== Proteins co-immunoprecipitated with endogenous TOPBP1 versus control IgG from human HEK293TN cells ==

TOPBP1 is a scaffold protein with multiple BRCT domains that binds phosphorylated partners to coordinate replication checkpoint signalling and DNA repair, including repair of DNA breaks during mitosis. Endogenous TOPBP1 was immunoprecipitated from HEK293TN cell lysates and compared with pull-downs using non-specific IgG beads. Each group combines cells that were asynchronous or synchronised in S phase or M phase. Proteins enriched on anti-TOPBP1 beads relative to IgG beads are candidate TOPBP1 interactors.

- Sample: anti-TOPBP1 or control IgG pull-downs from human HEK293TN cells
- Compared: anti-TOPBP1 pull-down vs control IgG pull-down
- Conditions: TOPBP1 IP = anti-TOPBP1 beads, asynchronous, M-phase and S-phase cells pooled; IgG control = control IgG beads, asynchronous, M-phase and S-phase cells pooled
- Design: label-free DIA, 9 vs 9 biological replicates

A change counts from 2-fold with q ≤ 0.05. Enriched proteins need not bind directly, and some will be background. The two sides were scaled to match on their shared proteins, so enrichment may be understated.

Of 180 proteins tested, 85 were enriched.

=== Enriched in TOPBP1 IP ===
gene	name	fold	same direction in
RPL24	Large ribosomal subunit protein eL24	15×	9/9
SLC25A6	ADP/ATP translocase 3	15×	9/9
RPL13	Large ribosomal subunit protein eL13	12×	9/9
RPL14	Large ribosomal subunit protein eL14	12×	9/9
RPS6	Small ribosomal subunit protein eS6	12×	9/9
SFPQ	Splicing factor, proline- and glutamine-rich	11×	9/9
RPL18	Large ribosomal subunit protein eL18	10×	9/9
RPS2	Small ribosomal subunit protein uS5	8.8×	9/9
DDX5	Probable ATP-dependent RNA helicase DDX5	7.7×	9/9
RPS9	Small ribosomal subunit protein uS4	6.9×	9/9
RPL35A	Large ribosomal subunit protein eL33	6.5×	9/9
RPS3A	Small ribosomal subunit protein eS1	6.2×	9/9
RPL31	Large ribosomal subunit protein eL31	6.1×	8/9
DDX3X	ATP-dependent RNA helicase DDX3X	5.3×	9/9
HSPA1A/HSPA1B	Heat shock 70 kDa protein 1A	4.4×	9/9
RPL8	Large ribosomal subunit protein uL2	4×	9/9
HSD17B4	Peroxisomal multifunctional enzyme type 2	4×	9/9
HSPA8	Heat shock cognate 71 kDa protein	3.9×	9/9
RPL26	Large ribosomal subunit protein uL24	3.3×	9/9
SLC25A5/SLC25A6	ADP/ATP translocase 2	2.8×	9/9
RPL11	Large ribosomal subunit protein uL5	2.5×	8/9
RPL35	Large ribosomal subunit protein uL29	2.4×	9/9
RPS26/RPS26P11	Small ribosomal subunit protein eS26	2.3×	8/9

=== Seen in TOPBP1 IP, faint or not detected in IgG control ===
gene name	protein name	replicates detected
DARS2	Aspartate--tRNA ligase, mitochondrial	9/9
TOPBP1	DNA topoisomerase 2-binding protein 1	9/9
MRM3	rRNA methyltransferase 3, mitochondrial	9/9
MORC2	ATPase MORC2	9/9
QPRT	Nicotinate-nucleotide pyrophosphorylase [carboxylating]	9/9
MKI67	Proliferation marker protein Ki-67	9/9
RPL7	Large ribosomal subunit protein uL30	9/9
RPL27	Large ribosomal subunit protein eL27	9/9
RFC2	Replication factor C subunit 2	9/9
GCH1	GTP cyclohydrolase 1	9/9
RPL10	Large ribosomal subunit protein uL16	9/9
RPLP0	Large ribosomal subunit protein uL10	9/9
RPL18A	Large ribosomal subunit protein eL20	9/9
PSPC1	Paraspeckle component 1	9/9
RPL13A	Large ribosomal subunit protein uL13	9/9
RPL17	Large ribosomal subunit protein uL22	9/9
RFC1	Replication factor C subunit 1	9/9
TRIM28	Transcription intermediary factor 1-beta	9/9
KIF2A	Kinesin-like protein KIF2A	9/9
DNMT1	DNA (cytosine-5)-methyltransferase 1	9/9
MDC1	Mediator of DNA damage checkpoint protein 1	9/9
RPL36	Large ribosomal subunit protein eL36	9/9
G3BP1	Ras GTPase-activating protein-binding protein 1	9/9
ENPP1	Ectonucleotide pyrophosphatase/phosphodiesterase family member 1	9/9
RFC3	Replication factor C subunit 3	9/9
HNRNPC	Heterogeneous nuclear ribonucleoproteins C1/C2	9/9
TPX2	Targeting protein for Xklp2	9/9
RPL29	Large ribosomal subunit protein eL29	9/9
RPL30	Large ribosomal subunit protein eL30	9/9
TCOF1	Treacle protein	9/9
KPNA2	Importin subunit alpha-1	9/9
TP53	Cellular tumor antigen p53	9/9
LUZP1	Leucine zipper protein 1	9/9
TXLNA	Alpha-taxilin	9/9
RAD50	DNA repair protein RAD50	9/9
RBMX	RNA-binding motif protein, X chromosome	9/9
TICRR	Treslin	9/9
RPL23A	Large ribosomal subunit protein uL23	9/9
MTBP	Mdm2-binding protein	9/9
RPL5	Large ribosomal subunit protein uL18	9/9
ZNF580	Zinc finger protein 580	9/9
TMPO	Lamina-associated polypeptide 2, isoform alpha	9/9
SMARCA5	SWI/SNF-related matrix-associated actin-dependent regulator of chromatin subfamily A member 5	9/9
SF3B2	Splicing factor 3B subunit 2	9/9
NOP2	28S rRNA (cytosine(4447)-C(5))-methyltransferase	9/9
RSL1D1	Ribosomal L1 domain-containing protein 1	9/9
PARG	Poly(ADP-ribose) glycohydrolase	9/9
CUEDC2	CUE domain-containing protein 2	9/9
MAP4	Microtubule-associated protein 4	9/9
IGF2BP1	Insulin-like growth factor 2 mRNA-binding protein 1	8/9
CPSF7	Cleavage and polyadenylation specificity factor subunit 7	9/9
RPL9	Large ribosomal subunit protein uL6	9/9
MAGEB2	Melanoma-associated antigen B2	9/9
YBX3/YBX1	Y-box-binding protein 3	9/9
HP1BP3	Heterochromatin protein 1-binding protein 3	9/9
PRMT5	Protein arginine N-methyltransferase 5	9/9
PTBP1	Polypyrimidine tract-binding protein 1	9/9
DHX15	ATP-dependent RNA helicase DHX15	9/9
FBXW11	F-box/WD repeat-containing protein 11	9/9
SNX9	Sorting nexin-9	9/9
KHDRBS1	KH domain-containing, RNA-binding, signal transduction-associated protein 1	9/9
DVL3	Segment polarity protein dishevelled homolog DVL-3	9/9

The bait, TOPBP1, was found only in the anti-TOPBP1 pull-downs, along with the replication clamp loader subunit RFC2, Ki-67 and MORC2. The most enriched proteins, however, are ribosomal proteins, RNA helicases such as DDX5 and DDX3X, and HSP70 chaperones. These are frequent nonspecific binders in immunoprecipitations and should not be read as specific TOPBP1 partners without independent support.